**DLAT Acetyltransferase component of pyruvate dehydrogenase complex in Sus scrofa**

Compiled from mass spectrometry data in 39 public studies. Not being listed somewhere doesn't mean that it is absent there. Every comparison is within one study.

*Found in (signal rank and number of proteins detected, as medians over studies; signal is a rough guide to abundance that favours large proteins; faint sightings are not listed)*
left atrium; rank 36 of 5200 (1 study)
right ventricle; rank 37 of 5000 (1 study)
left ventricle; rank 42 of 5000 (1 study)
right atrium; rank 50 of 5200 (1 study)
heart; rank 79 of 2400 (1 study)
heart; rank 63 of 1400 (1 study)
cerebral cortex; rank 120 of 4600 (1 study)
heart left ventricle; rank 100 of 2400 (2 studies, 77 to 120)
caudate nucleus; rank 150 of 5100 (1 study)
longissimus dorsi muscle; rank 180 of 5100 (1 study)
anterior pituitary cells; rank 210 of 6400 (1 study)
sperm; rank 130 of 1700 (1 study)
sperm; rank 140 of 1800 (1 study)
pancreatic ductal organoids; rank 310 of 8300 (1 study)
IPEC-J2 cells (Sus scrofa with Salmonella enterica); rank 160 of 2100 (1 study)
vocal fold; rank 150 of 1600 (1 study)
kidney; rank 260 of 3300 (1 study)
IPEC-J2 cells; rank 200 of 2000 (1 study)
oocytes; rank 220 of 1700 (1 study)
skeletal muscle; rank 260 of 1900 (2 studies)
distal colon; rank 360 of 3200 (1 study)
granulosa cells; rank 430 of 3700 (2 studies, 420 to 430)
proximal colon; rank 430 of 3500 (1 study)
fermented sausage (Sus scrofa with Lactococcus lactis); rank 350 of 1900 (1 study)
cecum; rank 480 of 3500 (1 study)
stomach pylorus; rank 490 of 3000 (1 study)
lung; rank 660 of 4600 (1 study)
duodenum; rank 640 of 3500 (1 study)
glomerulus; rank 410 of 1400 (1 study)
bladder urothelium; rank 250 of 490 (1 study)
lung; rank 750 of 4200 (2 studies, 700 to 800)
pituitary gland; rank 1000 of 6400 (1 study)
skeletal muscle; rank 350 of 780 (1 study)
pancreas; rank 1000 of 6500 (2 studies, 520 to 1600)
peripheral blood mononuclear cells; rank 700 of 2800 (1 study)
liver; rank 960 of 3700 (2 studies, 730 to 1200)
lung upper lobe; rank 860 of 2900 (1 study)
lung lower lobe; rank 960 of 3200 (1 study)
jejunum (Sus scrofa domesticus with Porcine epidemic diarrhea virus); rank 620 of 1300 (1 study)
small intestine submucosa; rank 630 of 1300 (1 study)
airway leukocytes; rank 870 of 2400 (1 study)
jejunum; rank 650 of 1300 (1 study)
endometrium; rank 1400 of 5100 (1 study)
breast; rank 900 of 2200 (1 study)
artery; rank 920 of 2100 (1 study)
jejunum; rank 1400 of 3500 (1 study)
ileum; rank 1600 of 3300 (1 study)
stomach fundus; rank 1400 of 2400 (1 study)

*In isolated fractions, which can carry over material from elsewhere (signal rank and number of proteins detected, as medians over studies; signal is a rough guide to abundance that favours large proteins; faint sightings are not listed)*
liver, microsomes; rank 170 of 1600 (1 study)
liver, microsomes; rank 350 of 1800 (1 study)
artery, decellularized extracellular matrix; rank 730 of 2400 (1 study)

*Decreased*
backfat of Ningxiang barrow pigs; 360 days vs 60 days of age: 1.4× (n=3)
skeletal muscle (tibialis cranialis) of 3.5-month-old pigs; Duchenne muscular dystrophy model (DMD exon 52 deletion) vs wild type: 2.3× (n=3)